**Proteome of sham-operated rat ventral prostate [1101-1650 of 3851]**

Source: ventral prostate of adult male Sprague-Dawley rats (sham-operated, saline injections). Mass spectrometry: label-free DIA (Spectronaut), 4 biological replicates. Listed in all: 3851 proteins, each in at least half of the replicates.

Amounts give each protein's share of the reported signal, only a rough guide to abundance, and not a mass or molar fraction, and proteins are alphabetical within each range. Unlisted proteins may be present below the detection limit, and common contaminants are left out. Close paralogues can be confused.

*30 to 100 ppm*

| symbol | name |
| --- | --- |
| A0A0G2K916 |  |
| Aacs | Acetoacetyl-CoA synthetase |
| Abo2 | Histo-blood group ABO system transferase 2 |
| Acad11 | Acyl-CoA dehydrogenase family member 11 |
| Acads | Short-chain specific acyl-CoA dehydrogenase, mitochondrial |
| Actr1b | Beta-centractin |
| Adh5 | Alcohol dehydrogenase class-3 |
| Adipoq | 30 kDa adipocyte complement-related protein |
| Adss2 | Adenylosuccinate synthetase isozyme 2 |
| Afm | Afamin |
| Akr1b1 | Aldo-keto reductase family 1 member B1 |
| Aldh4a1 | Multifunctional fusion protein |
| Alg3 | Dol-P-Man:Man(5)GlcNAc(2)-PP-Dol alpha-1,3-mannosyltransferase |
| Anxa3 | Annexin A3 |
| Ap2m1 | AP-2 complex subunit mu |
| Apex1 | DNA repair nuclease/redox regulator APEX1 |
| Arap1 | Arf-GAP with Rho-GAP domain, ANK repeat and PH domain-containing protein 1 |
| Arpc1a | Actin-related protein 2/3 complex subunit 1A |
| Atad3a | ATPase family AAA domain-containing protein 3A |
| Atp5pf | ATP synthase peripheral stalk subunit F6, mitochondrial |
| Atp6v0d1 | V-type proton ATPase subunit |
| Atp6v1h | V-type proton ATPase subunit H |
| B1H249 |  |
| B2RYF6 |  |
| Blvra | Biliverdin reductase A |
| Bub3 | BUB3 mitotic checkpoint protein |
| Bzw1 | eIF5-mimic protein 2 |
| C4 | Complement C4 |
| Ca3 | Carbonic anhydrase 3 |
| Camk2g | Calcium/calmodulin-dependent protein kinase type II subunit gamma |
| Caprin1 | Caprin-1 |
| Cask | Peripheral plasma membrane protein CASK |
| Cd1d | Antigen-presenting glycoprotein CD1d |
| Celf1 | CUGBP Elav-like family member 1 |
| Chkb | Choline/ethanolamine kinase |
| Chmp3 | Charged multivesicular body protein 3 |
| Cog1 | Conserved oligomeric Golgi complex subunit 1 |
| Cog3 | Conserved oligomeric Golgi complex subunit 3 |
| Cog5 | Conserved oligomeric Golgi complex subunit 5 |
| Cog6 | Conserved oligomeric Golgi complex subunit 6 |
| Cog7 | Conserved oligomeric Golgi complex subunit 7 |
| Cops8 | COP9 signalosome complex subunit 8 |
| Coro1b | Coronin |
| Cpq | Carboxypeptidase Q |
| Csk | Tyrosine-protein kinase CSK |
| Csnk1d | Casein kinase I isoform delta |
| Csnk2a1 | Casein kinase II subunit alpha |
| Ctbp1 | C-terminal-binding protein 1 |
| Cul5 | Cullin-5 |
| Cyb5r1 | NADH-cytochrome b5 reductase 1 |
| D3ZZ21 |  |
| Dctn1 | Dynactin subunit 1 |
| Dguok | Deoxyguanosine kinase |
| Dlg1 | Disks large homolog 1 |
| Dpep1 | Dipeptidase 1 |
| Dtna | Dystrobrevin |
| Dynlrb1 | Dynein light chain roadblock-type 1 |
| Ech1 | Delta(3,5)-Delta(2,4)-dienoyl-CoA isomerase, mitochondrial |
| Edc4 | Enhancer of mRNA-decapping protein 4 |
| Edf1 | Endothelial differentiation-related factor 1 |
| Efhd2 | EF-hand domain-containing protein D2 |
| Ehhadh | Peroxisomal bifunctional enzyme |
| Eif2a | Eukaryotic translation initiation factor 2A |
| Eif2ak3 | Eukaryotic translation initiation factor 2-alpha kinase 3 |
| Eif3m | Eukaryotic translation initiation factor 3 subunit M |
| Eif4g3 | Eukaryotic translation initiation factor 4 gamma, 3 |
| Elob | Elongin-B |
| Elp1 | Elongator complex protein 1 |
| Eml4 | Echinoderm microtubule-associated protein-like 4 |
| Eps8l1 | Epidermal growth factor receptor kinase substrate 8-like protein 1 |
| Ergic2 | Endoplasmic reticulum-Golgi intermediate compartment protein |
| Ero1b | Endoplasmic reticulum oxidoreductase 1 beta |
| Esyt2 | Extended synaptotagmin-2 |
| Fam114a1 | Family with sequence similarity 114, member A1 |
| Fkbp3 | peptidylprolyl isomerase |
| G6pdx | Glucose-6-phosphate 1-dehydrogenase |
| Gak | Cyclin-G-associated kinase |
| Gale | UDP-glucose 4-epimerase |
| Gda | Guanine deaminase |
| Gm2a | GM2 ganglioside activator |
| Gna11 | Guanine nucleotide-binding protein subunit alpha-11 |
| Gnpat | Dihydroxyacetone phosphate acyltransferase |
| Gnpda1 | Glucosamine-6-phosphate isomerase |
| Golga5 | Golgin subfamily A member 5 |
| Gorasp1 | Golgi reassembly-stacking protein 1 |
| Gps1 | COP9 signalosome complex subunit 1 |
| Gsr | glutathione-disulfide reductase |
| Gss | Glutathione synthetase |
| Hexa | Beta-hexosaminidase subunit alpha |
| Hip1r | Huntingtin-interacting protein 1-related protein |
| Hnrnpa0 | Heterogeneous nuclear ribonucleoprotein A0 |
| Hnrnpa1 | Heterogeneous nuclear ribonucleoprotein A1 |
| Hnrnpul2 | Heterogeneous nuclear ribonucleoprotein U-like 2 |
| Hsf1 | Heat shock transcription factor 1 |
| Hspa2 | Heat shock-related 70 kDa protein 2 |
| Hspb6 | Heat shock protein beta-6 |
| Hspb8 | Heat shock protein beta-8 |
| Hsph1 | Heat shock protein 105 kDa |
| Huwe1 | HECT, UBA and WWE domain containing E3 ubiquitin protein ligase 1 |
| Idh3B | Isocitrate dehydrogenase [NAD] subunit beta, mitochondrial |
| Iqcb1 | IQ motif containing B1 |
| Iqgap2 | IQ motif containing GTPase activating protein 2 |
| Isg15 | Ubiquitin-like protein ISG15 |
| Itih4 | Inter-alpha-trypsin inhibitor heavy chain 4 |
| Lama1 | Basement membrane-specific heparan sulfate proteoglycan core protein |
| Lamb1 | Laminin subunit beta-1 |
| Lima1 | LIM domain and actin-binding protein 1 |
| Lin7c | Protein lin-7 homolog C |
| Lmcd1 | LIM and cysteine-rich domains protein 1 |
| Lpp | Lipoma-preferred partner homolog |
| Lrrc47 | Leucine rich repeat containing 47 |
| Lypla1 | Acyl-protein thioesterase 1 |
| Magt1 | Dolichyl-diphosphooligosaccharide--protein glycosyltransferase subunit MAGT1 |
| Man2b1 | Alpha-mannosidase |
| Manba | Beta-mannosidase |
| Map4 | Microtubule-associated protein |
| Mcfd2 | Multiple coagulation factor deficiency protein 2 homolog |
| Mcts1 | Malignant T-cell-amplified sequence 1 |
| Mdp1 | Magnesium-dependent phosphatase 1 |
| Msi2 | Musashi RNA-binding protein 2 |
| Msn | Moesin |
| Mtarc2 | Mitochondrial amidoxime reducing component 2 |
| Naa15 | N(alpha)-acetyltransferase 15, NatA auxiliary subunit |
| Nadsyn1 | Glutamine-dependent NAD(+) synthetase |
| Ndufa12 | NADH dehydrogenase [ubiquinone] 1 alpha subcomplex subunit 12 |
| Ndufa2 | NADH dehydrogenase [ubiquinone] 1 alpha subcomplex subunit 2 |
| Nit1 | Deaminated glutathione amidase |
| Nras | GTPase NRas |
| Nrdc | Nardilysin |
| Nudt5 | ADP-sugar pyrophosphatase |
| Numa1 | Nuclear mitotic apparatus protein 1 |
| Oat | Ornithine aminotransferase, mitochondrial |
| Oxr1 | Oxidation resistance protein 1 |
| Oxsr1 | Serine/threonine-protein kinase OSR1 |
| P08932 | T-kininogen 2 |
| P56571 | ES1 protein homolog, mitochondrial |
| Pak2 | Serine/threonine-protein kinase PAK 2 |
| Pfkfb2 | 6-phosphofructo-2-kinase/fructose-2,6-bisphosphatase 2 |
| Pgm3 | Phosphoacetylglucosamine mutase |
| Picalm | Phosphatidylinositol-binding clathrin assembly protein |
| Plcb4 | 1-phosphatidylinositol 4,5-bisphosphate phosphodiesterase |
| Plxnb2 | Plexin B2 |
| Ppl | Periplakin |
| Ppp3cb | Serine/threonine-protein phosphatase 2B catalytic subunit beta isoform |
| Prkacb | cAMP-dependent protein kinase catalytic subunit beta |
| Prmt1 | Protein arginine N-methyltransferase 1 |
| Prxl2a | Peroxiredoxin-like 2A |
| Psat1 | Phosphoserine aminotransferase |
| Psmb6 | Proteasome subunit beta type-6 |
| Psme2 | Proteasome activator complex subunit 2 |
| Ptpn1 | Tyrosine-protein phosphatase non-receptor type 1 |
| Pycr3 | Pyrroline-5-carboxylate reductase 3 |
| Q5PQZ9 |  |
| Q68FY4 |  |
| Rab3gap2 | Rab3 GTPase-activating protein non-catalytic subunit |
| Ralb | Ras-related protein Ral-B |
| Rbm14 | RNA-binding protein 14 |
| Rbm3 | RNA-binding protein 3 |
| Rcc1 | Regulator of chromosome condensation 1 |
| Rhot1 | Mitochondrial Rho GTPase |
| Rpl19 | Large ribosomal subunit protein eL19 |
| Rsu1 | Ras suppressor protein 1 |
| S100a4 | Protein S100-A4 |
| Samm50 | Sorting and assembly machinery component 50 homolog |
| Scrib | Protein scribble homolog |
| Scyl2 | SCY1-like protein 2 |
| Selenbp1 | Methanethiol oxidase |
| Serpina3k | Serine protease inhibitor A3K |
| Sf3a1 | Splicing factor 3A subunit 1 |
| Sh3bgrl3 | SH3 domain-binding glutamic acid-rich-like protein 3 |
| Sil1 | Nucleotide exchange factor SIL1 |
| Slc44a1 | Choline transporter-like protein 1 |
| Slc7a2 | Cationic amino acid transporter 2 |
| Smc3 | Structural maintenance of chromosomes protein 3 |
| Sms | Spermine synthase |
| Snrpa1 | Small nuclear ribonucleoprotein polypeptide A' |
| Snu13 | NHP2-like protein 1 |
| Snx2 | Sorting nexin-2 |
| Src | Proto-oncogene tyrosine-protein kinase Src |
| Srsf1 | Serine/arginine-rich splicing factor 1 |
| Stx6 | Syntaxin-6 |
| Sugt1 | Protein SGT1 homolog |
| Syvn1 | RING-type E3 ubiquitin transferase |
| Thnsl2 | Threonine synthase-like 2 |
| Thumpd1 | THUMP domain-containing protein 1 |
| Tial1 | Nucleolysin TIAR |
| Tle3 | Transducin-like enhancer protein 3 |
| Tmem263 | RGD1563325 protein |
| Tnpo2 | Transportin 2 |
| Tollip | Toll-interacting protein |
| Tomm70 | Mitochondrial import receptor subunit TOM70 |
| Top1 | DNA topoisomerase 1 |
| Trim25 | E3 ubiquitin/ISG15 ligase TRIM25 |
| Trim28 | Transcription intermediary factor 1-beta |
| Ttll12 | Tubulin tyrosine ligase like 12 |
| Tut4 | Terminal uridylyl transferase 4 |
| Txnrd1 | Thioredoxin reductase 1, cytoplasmic |
| Uba5 | Ubiquitin-like modifier-activating enzyme 5 |
| Uba6 | Ubiquitin-like modifier-activating enzyme 6 |
| Ube4a | Ubiquitin conjugation factor E4 A |
| Ube4b | Ubiquitin conjugation factor E4 |
| Uchl3 | Ubiquitin carboxyl-terminal hydrolase isozyme L3 |
| Unc45a | Protein unc-45 homolog A |
| Usp7 | Ubiquitin carboxyl-terminal hydrolase 7 |

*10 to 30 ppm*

| symbol | protein name |
| --- | --- |
| A0A0G2JUX5 |  |
| A0A0G2K5Q8 |  |
| A0A0G2K7N7 |  |
| Aamdc | Mth938 domain-containing protein |
| Abcc1 | Multidrug resistance-associated protein 1 |
| Acad8 | Acyl-CoA dehydrogenase family, member 8 |
| Acad9 | Complex I assembly factor ACAD9, mitochondrial |
| Acadm | Medium-chain specific acyl-CoA dehydrogenase, mitochondrial |
| Acat2 | Acetyl-CoA acetyltransferase, cytosolic |
| Ace | Angiotensin-converting enzyme |
| Acin1 | Apoptotic chromatin condensation inducer in the nucleus |
| Acot7 | Cytosolic acyl coenzyme A thioester hydrolase |
| Acox1 | Peroxisomal acyl-coenzyme A oxidase 1 |
| Acss1 | Acetyl-coenzyme A synthetase |
| Adsl | Adenylosuccinate lyase |
| Afdn | Afadin |
| Afg3l2 | AFG3 like matrix AAA peptidase subunit 2 |
| Agrn | Agrin |
| Aimp1 | Aminoacyl tRNA synthetase complex-interacting multifunctional protein 1 |
| Alcam | CD166 antigen |
| Aldh16a1 | Aldehyde dehydrogenase family 16 member A1 |
| Alg2 | Alpha-1,3/1,6-mannosyltransferase ALG2 |
| Alpl | Alkaline phosphatase, tissue-nonspecific isozyme |
| Ano10 | Anoctamin |
| Ap2s1 | AP-2 complex subunit sigma |
| Ap3m1 | AP-3 complex subunit mu-1 |
| Apaf1 | Apoptotic protease-activating factor 1 |
| Appl2 | DCC-interacting protein 13-beta |
| Araf | Serine/threonine-protein kinase A-Raf |
| Arfgap2 | ADP-ribosylation factor GTPase-activating protein 2 |
| Arfgef1 | Brefeldin A-inhibited guanine nucleotide-exchange protein 1 |
| Arfgef3 | ARFGEF family member 3 |
| Arhgap1 | Rho GTPase activating protein 1 |
| Arpc5l | Actin-related protein 2/3 complex subunit 5-like protein |
| Asrgl1 | Isoaspartyl peptidase/L-asparaginase |
| Atg3 | Ubiquitin-like-conjugating enzyme ATG3 |
| Atp1b3 | Sodium/potassium-transporting ATPase subunit beta-3 |
| Atp2b4 | Plasma membrane calcium-transporting ATPase 4 |
| Atp6v0a1 | V-type proton ATPase 116 kDa subunit a 1 |
| Atp6v1f | V-type proton ATPase subunit F |
| Atp7a | Copper-transporting ATPase 1 |
| Atp8b1 | Phospholipid-transporting ATPase IC |
| B2RYT7 |  |
| B2RZB7 |  |
| B3gnt5 | Lactosylceramide 1,3-N-acetyl-beta-D-glucosaminyltransferase |
| B5DF86 |  |
| Baiap2l1 | BAR/IMD domain-containing adapter protein 2-like 1 |
| Bcl2l14 | Apoptosis facilitator Bcl-2-like protein 14 |
| Birc6 | Dual E2 ubiquitin-conjugating enzyme/E3 ubiquitin-protein ligase BIRC6 |
| Bnip1 | Vesicle transport protein SEC20 |
| Ca5b | Carbonic anhydrase 5B, mitochondrial |
| Capn5 | Calpain-5 |
| Cavin3 | Caveolae-associated protein 3 |
| Cbs | Cystathionine beta-synthase |
| Ccar1 | Cell division cycle and apoptosis regulator protein 1 |
| Ccdc22 | Coiled-coil domain-containing protein 22 |
| Ccdc6 | Coiled-coil domain containing 6 |
| Cd2ap | CD2-associated protein |
| Cd47 | Leukocyte surface antigen CD47 |
| Cd9 | CD9 antigen |
| Cdh1 | Cadherin-1 |
| Cenpv | Centromere protein V |
| Cep170b | Centrosomal protein 170B |
| Cept1 | Choline/ethanolaminephosphotransferase 1 |
| Cers2 | Ceramide synthase 2 |
| Cgn | Cingulin |
| Chmp4bl1 | Chromatin modifying protein 4B-like 1 |
| Cisd2 | CDGSH iron sulfur domain 2 |
| Ckm | Creatine kinase M-type |
| Clasp1 | Cytoplasmic linker associated protein 1 |
| Cldn3 | Claudin-3 |
| Clpp | ATP-dependent Clp protease proteolytic subunit |
| Clpx | ATP-dependent clpX-like chaperone, mitochondrial |
| Cndp2 | Cytosolic non-specific dipeptidase |
| Col5a1 | Collagen alpha-1(V) chain |
| Cops2 | COP9 signalosome complex subunit 2 |
| Cops5 | COP9 signalosome complex subunit 5 |
| Copz2 | Coatomer subunit zeta |
| Coq8a | Atypical kinase COQ8A, mitochondrial |
| Coro7 | Coronin-7 |
| Cox4i1 | Cytochrome c oxidase subunit 4 isoform 1, mitochondrial |
| Crkl | Crk-like protein |
| Csde1 | Cold shock domain-containing protein E1 |
| Cth | Cystathionine gamma-lyase |
| Cul1 | Cullin-1 |
| Cul3 | Cullin-3 |
| Cyb5b | Cytochrome b5 type B |
| Cyb5r3 | NADH-cytochrome b5 reductase 3 |
| D3ZIE9 |  |
| Dbnl | Drebrin-like protein |
| Ddah2 | Putative hydrolase DDAH2 |
| Ddx43 | RNA helicase |
| Derl1 | Derlin |
| Dgat1 | Diacylglycerol O-acyltransferase 1 |
| Dhtkd1 | 2-oxoadipate dehydrogenase complex component E1 |
| Dhx32 | Putative pre-mRNA-splicing factor ATP-dependent RNA helicase DHX32 |
| Diaph1 | Protein diaphanous homolog 1 |
| Dip2b | Disco-interacting protein 2 homolog B |
| Dkc1 | H/ACA ribonucleoprotein complex subunit DKC1 |
| Dnajb4 | DnaJ heat shock protein family (Hsp40) member B4 |
| Dync1li1 | Cytoplasmic dynein 1 light intermediate chain 1 |
| Dync1li2 | Dynein light intermediate chain |
| Ebp | 3-beta-hydroxysteroid-Delta(8),Delta(7)-isomerase |
| Eea1 | Early endosome antigen 1 |
| Efr3a | Protein EFR3 homolog A |
| Eif2b3 | Translation initiation factor eIF2B subunit gamma |
| Eif2b4 | Translation initiation factor eIF2B subunit delta |
| Eif2b5 | Translation initiation factor eIF2B subunit epsilon |
| Eif4b | Eukaryotic translation initiation factor 4B |
| Elapor1 | Endosome-lysosome associated apoptosis and autophagy regulator 1 |
| Enpp1 | Ectonucleotide pyrophosphatase/phosphodiesterase family member 1 |
| Enpp5 | Ectonucleotide pyrophosphatase/phosphodiesterase family member 5 |
| Epb41l1 | Band 4.1-like protein 1 |
| Eps15 | Epidermal growth factor receptor substrate 15 |
| Eps15l1 | Epidermal growth factor receptor pathway substrate 15-like 1 |
| Esd | S-formylglutathione hydrolase |
| Exoc7 | Exocyst complex component 7 |
| Exoc8 | Exocyst complex component 8 |
| F13a1 | Coagulation factor XIII A chain |
| Fahd2a | Oxaloacetate tautomerase Fahd2a, mitochondrial |
| Fam98c | Family with sequence similarity 98, member C |
| Fbxo6 | F-box only protein 6 |
| Fermt2 | FERM domain containing kindlin 2 |
| Fndc3b | Fibronectin type III domain containing 3B |
| Fubp1 | Far upstream element-binding protein 1 |
| Galnt1 | Polypeptide N-acetylgalactosaminyltransferase 1 |
| Gba2 | Non-lysosomal glucosylceramidase |
| Gcc2 | GRIP and coiled-coil domain-containing protein 2 |
| Get3 | ATPase Get3 |
| Ggcx | Vitamin K-dependent gamma-carboxylase |
| Glrx3 | Glutaredoxin-3 |
| Glul | Glutamine synthetase |
| Golga4 | Golgin subfamily A member 4 |
| Grk2 | Beta-adrenergic receptor kinase 1 |
| Gstm4 | Glutathione S-transferase |
| Gstt1 | Glutathione S-transferase theta-1 |
| Hacd3 | Very-long-chain (3R)-3-hydroxyacyl-CoA dehydratase |
| Hars2 | histidine--tRNA ligase |
| Hcfc1 | Host cell factor 1 |
| Herc4 | Probable E3 ubiquitin-protein ligase HERC4 |
| Hexb | Beta-hexosaminidase subunit beta |
| Hnrnpul1 | Heterogeneous nuclear ribonucleoprotein U-like 1 |
| Hp1bp3 | Heterochromatin protein 1-binding protein 3 |
| Idi1 | Isopentenyl-diphosphate Delta-isomerase 1 |
| Igf2r | Cation-independent mannose-6-phosphate receptor |
| Inpp5d | Phosphatidylinositol 3,4,5-trisphosphate 5-phosphatase 1 |
| Ints3 | Integrator complex subunit 3 |
| Ipo7 | Importin 7 |
| Ipo9 | Importin 9 |
| Isg20 | Interferon stimulated exonuclease gene 20 |
| Itga1 | Integrin alpha-1 |
| Itpr1 | Inositol 1,4,5-trisphosphate-gated calcium channel ITPR1 |
| Kpna1 | Importin subunit alpha-5 |
| Kpna3 | Importin subunit alpha |
| Kyat3 | Kynurenine--oxoglutarate transaminase 3 |
| Lama2 | Laminin subunit alpha 2 |
| Lap3 | Cytosol aminopeptidase |
| Larp1 | La ribonucleoprotein 1, translational regulator |
| Larp4 | La ribonucleoprotein 4 |
| Lars2 | leucine--tRNA ligase |
| Llgl2 | LLGL scribble cell polarity complex component 2 |
| Lmod1 | Leiomodin-1 |
| Lnpep | Leucyl-cystinyl aminopeptidase |
| Lrp1 | Prolow-density lipoprotein receptor-related protein 1 |
| M0R7E6 |  |
| Macf1 | Actin cross-linking family 7 |
| Man1a2 | alpha-1,2-Mannosidase |
| Map1lc3b | Microtubule-associated protein 1 light chain 3 beta |
| Map1s | Microtubule-associated protein 1S |
| Mapk14 | Mitogen-activated protein kinase 14 |
| Mcam | Cell surface glycoprotein MUC18 |
| Mesd | LRP chaperone MESD |
| Metap1 | Methionine aminopeptidase |
| Mia3 | MIA SH3 domain ER export factor 3 |
| Mlycd | Malonyl-CoA decarboxylase, mitochondrial |
| Mmut | Methylmalonyl-CoA mutase, mitochondrial |
| Mroh1 | Maestro heat-like repeat family member 1 |
| Mrps7 | Small ribosomal subunit protein uS7m |
| Mt-nd5 | NADH-ubiquinone oxidoreductase chain 5 |
| Mta3 | Metastasis associated 1 family, member 3 |
| Mtdh | Protein LYRIC |
| Mtor | Serine/threonine-protein kinase mTOR |
| Mtus1 | Growth factor inhibitor |
| Myef2 | Myelin expression factor 2 |
| Myo1g | Myosin IG |
| Naa25 | N(alpha)-acetyltransferase 25, NatB auxiliary subunit |
| Nap1l4 | Nucleosome assembly protein 1-like 4 |
| Ncbp1 | Nuclear cap-binding protein subunit 1 |
| Ndufa6 | NADH dehydrogenase [ubiquinone] 1 alpha subcomplex subunit 6 |
| Ndufa7 | NADH dehydrogenase [ubiquinone] 1 alpha subcomplex subunit 7 |
| Ndufv3 | NADH:ubiquinone oxidoreductase subunit V3 |
| Nefl | Neurofilament light polypeptide |
| Nenf | Neudesin |
| Nhlrc3 | NHL repeat containing 3 |
| Niban1 | Protein Niban 1 |
| Nid2 | Nidogen-2 |
| Nipsnap2 | Glioblastoma amplified sequence |
| Nipsnap3b | Nipsnap homolog 3A (C. elegans) |
| Nln | Neurolysin, mitochondrial |
| Nlrx1 | NLR family member X1 |
| Nploc4 | Nuclear protein localization protein 4 homolog |
| Nsun2 | tRNA (cytosine(34)-C(5))-methyltransferase |
| Nucb1 | Nucleobindin-1 |
| Nudt21 | Cleavage and polyadenylation specificity factor subunit 5 |
| Nup155 | Nuclear pore complex protein Nup155 |
| Nup35 | Nucleoporin NUP35 |
| Nup93 | Nuclear pore complex protein Nup93 |
| Nup98 | Nuclear pore complex protein Nup98-Nup96 |
| Nutf2 | Nuclear transport factor 2 |
| Ociad1 | OCIA domain-containing protein 1 |
| Odr4 | Protein odr-4 homolog |
| Os9 | Protein OS-9 |
| Osgep | tRNA N6-adenosine threonylcarbamoyltransferase |
| P20767 | Ig lambda-2 chain C region |
| Pacsin2 | Protein kinase C and casein kinase substrate in neurons 2 protein |
| Papss2 | 3'-phosphoadenosine 5'-phosphosulfate synthase 2 |
| Pbxip1 | Pre-B-cell leukemia transcription factor-interacting protein 1 |
| Pdhx | Dihydrolipoamide acetyltransferase component of pyruvate dehydrogenase complex |
| Pdlim3 | PDZ and LIM domain protein 3 |
| Pdlim5 | PDZ and LIM domain protein 5 |
| Pepd | Xaa-Pro dipeptidase |
| Pex11a | Peroxisomal membrane protein 11A |
| Pfdn2 | Prefoldin subunit 2 |
| Pfdn5 | Prefoldin subunit 5 |
| Pfkl | ATP-dependent 6-phosphofructokinase, liver type |
| Pfkm | ATP-dependent 6-phosphofructokinase |
| Pgam5 | Serine/threonine-protein phosphatase PGAM5, mitochondrial |
| Pgm2l1 | Phosphoglucomutase 2-like 1 |
| Pick1 | PRKCA-binding protein |
| Pigg | Phosphatidylinositol glycan anchor biosynthesis, class G |
| Pik3r4 | Phosphoinositide 3-kinase regulatory subunit 4 |
| Pkp2 | Plakophilin-2 |
| Plg | Plasminogen |
| Plpbp | Pyridoxal phosphate homeostasis protein |
| Pmpca | Mitochondrial-processing peptidase subunit alpha |
| Pnpla8 | Calcium-independent phospholipase A2-gamma |
| Ppid | Peptidyl-prolyl cis-trans isomerase D |
| Ppm1g | Protein phosphatase 1G |
| Ppp1r12a | Protein phosphatase 1 regulatory subunit 12A |
| Ppt1 | Palmitoyl-protein thioesterase 1 |
| Prkar2a | cAMP-dependent protein kinase type II-alpha regulatory subunit |
| Prkcd | Protein kinase C delta type |
| Prps1 | Ribose-phosphate pyrophosphokinase 1 |
| Prpsap2 | Phosphoribosyl pyrophosphate synthase-associated protein 2 |
| Psph | Phosphoserine phosphatase |
| Ptbp3 | Polypyrimidine tract-binding protein 3 |
| Ptgr2 | Prostaglandin reductase 2 |
| Pycr2 | Pyrroline-5-carboxylate reductase 2 |
| Q2M2S1 |  |
| Q4QQV0 |  |
| Q5U2U3 |  |
| Q5XIH1 |  |
| Q5XIP2 |  |
| Q6TXE2 | LINE-1 retrotransposable element ORF1 protein |
| Qdpr | Dihydropteridine reductase |
| Rab21 | Ras-related protein Rab-21 |
| Rab27a | Ras-related protein Rab-27A |
| Rab8a | Ras-related protein Rab-8A |
| Raly | RALY heterogeneous nuclear ribonucleoprotein |
| Ranbp2 | E3 SUMO-protein ligase RanBP2 |
| Rangap1 | RAN GTPase activating protein 1 |
| Rbm39 | RNA-binding protein 39 |
| Rheb | GTP-binding protein Rheb |
| Rnps1 | RNA-binding protein with serine-rich domain 1 |
| Rock1 | Rho-associated protein kinase 1 |
| Rpl34 | Large ribosomal subunit protein eL34 |
| Rpl35 | Large ribosomal subunit protein uL29 |
| Rps5 | Small ribosomal subunit protein uS7 |
| Rps6ka1 | Ribosomal protein S6 kinase |
| Rras2 | RAS related 2 |
| Sae1 | SUMO-activating enzyme subunit 1 |
| Sart3 | Spliceosome associated factor 3, U4/U6 recycling protein |
| Scfd2 | Sec1 family domain containing 2 |
| Scpep1 | Retinoid-inducible serine carboxypeptidase |
| Scyl1 | N-terminal kinase-like protein |
| Sephs1 | Selenide, water dikinase 1 |
| Septin2 | Septin-2 |
| Serpina6 | Corticosteroid-binding globulin |
| Setd7 | Histone-lysine N-methyltransferase SETD7 |
| Sgpl1 | Sphingosine-1-phosphate lyase 1 |
| Shmt2 | Serine hydroxymethyltransferase |
| Slc25a20 | Mitochondrial carnitine/acylcarnitine carrier protein |
| Slc30a5 | Zinc transporter |
| Slc44a4 | Choline transporter-like protein 4 |
| Smap1 | Small ArfGAP 1 |
| Smap2 | Smap2 protein |
| Smarcd2 | SWI/SNF-related matrix-associated actin-dependent regulator of chromatin subfamily D member 2 |
| Smu1 | WD40 repeat-containing protein SMU1 |
| Snx1 | Sorting nexin-1 |
| Snx27 | Sorting nexin-27 |
| Snx3 | Sorting nexin-3 |
| Sorbs1 | Sorbin and SH3 domain containing 1 |
| Sorbs2 | Sorbin and SH3 domain containing 2 |
| Spryd4 | SPRY domain-containing protein 4 |
| Spryd7 | SPRY domain-containing protein 7 |
| Sqle | Squalene monooxygenase |
| Srrm2 | Serine/arginine repetitive matrix 2 |
| Ssrp1 | FACT complex subunit SSRP1 |
| Stau1 | Double-stranded RNA-binding protein Staufen homolog 1 |
| Stk39 | STE20/SPS1-related proline-alanine-rich protein kinase |
| Stom | Stomatin |
| Stx12 | Syntaxin-12 |
| Sub1 | Activated RNA polymerase II transcriptional coactivator p15 |
| Supt5h | Transcription elongation factor SPT5 |
| Susd2 | Sushi domain containing 2 |
| Synj2bp | Synaptojanin-2-binding protein |
| Tcea1 | Transcription elongation factor A protein 1 |
| Tent5a | polynucleotide adenylyltransferase |
| Tgfb1i1 | Transforming growth factor beta-1-induced transcript 1 protein |
| Thrap3 | Thyroid hormone receptor-associated protein 3 |
| Timm44 | Mitochondrial import inner membrane translocase subunit TIM44 |
| Timm50 | Mitochondrial import inner membrane translocase subunit TIM50 |
| Timm8b | Mitochondrial import inner membrane translocase subunit Tim8 B |
| Tjp1 | Tight junction protein ZO-1 |
| Tm9sf1 | Transmembrane 9 superfamily member 1 |
| Tmem11 | Transmembrane protein 11, mitochondrial |
| Tmem87a | Transmembrane protein 87A |
| Tmx3 | Protein disulfide-isomerase TMX3 |
| Tpp1 | Tripeptidyl-peptidase 1 |
| Tram1 | Translocating chain-associated membrane protein 1 |
| Trappc3 | Trafficking protein particle complex subunit 3 |
| Trappc4 | Trafficking protein particle complex subunit |
| Trnt1 | CCA tRNA nucleotidyltransferase 1, mitochondrial |
| Ttc38 | Tetratricopeptide repeat protein 38 |
| Ttgn1 | Trans-Golgi network integral membrane protein TGN38 |
| Txnrd2 | Thioredoxin reductase 2, mitochondrial |
| U2af1 | U2 small nuclear RNA auxiliary factor 1 |
| Uap1 | UDP-N-acetylglucosamine pyrophosphorylase 1 |
| Ube2k | Ubiquitin-conjugating enzyme E2K |
| Ube2z | Ubiquitin-conjugating enzyme E2 Z |
| Ubr2 | E3 ubiquitin-protein ligase |
| Use1 | Vesicle transport protein USE1 |
| Usp15 | Ubiquitin carboxyl-terminal hydrolase 15 |
| Usp47 | Ubiquitin carboxyl-terminal hydrolase 47 |
| Vps13a | Vacuolar protein sorting 13 homolog A |
| Vps26b | VPS26 retromer complex component B |
| Vps29 | Vacuolar protein sorting-associated protein 29 |
| Vps36 | Vacuolar protein-sorting-associated protein 36 |
| Vps4a | Vacuolar protein sorting-associated protein 4A |
| Vwa8 | von Willebrand factor A domain-containing protein 8 |
| Washc5 | WASH complex subunit 5 |
| Wasl | Actin nucleation-promoting factor WASL |
| Xrcc5 | X-ray repair cross-complementing protein 5 |
| Ykt6 | Synaptobrevin homolog YKT6 |
| Zmpste24 | CAAX prenyl protease |
| Zw10 | Centromere/kinetochore protein zw10 homolog |